# Canis lupus AFG3 like matrix AAA peptidase subunit 2 (AFG3L2) [E2QYF3]

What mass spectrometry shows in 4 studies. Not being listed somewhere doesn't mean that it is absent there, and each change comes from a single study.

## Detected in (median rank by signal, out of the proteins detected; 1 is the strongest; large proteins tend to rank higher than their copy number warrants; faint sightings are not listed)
• endothelial colony-forming cells  no. 1300 of 7200 (1 study)
• mammary tumor  no. 1100 of 2000 (1 study)
• SI-6 cells (Canis lupus familiaris with Influenza A virus)  no. 930 of 1300 (1 study)

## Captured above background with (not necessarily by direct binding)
• anti-GFP pull-downs from MDCK-C7 cells expressing tagged human claudins or GFP | claudin 10b pull-down vs GFP alone | 4.6-fold (n=4)
• anti-GFP pull-downs from MDCK-C7 cells expressing tagged human claudins or GFP | claudin 12 pull-down vs GFP alone | 4.9-fold (n=4)
• anti-GFP pull-downs from MDCK-C7 cells expressing tagged human claudins or GFP | claudin 5 pull-down vs GFP alone | 2.7-fold (n=4)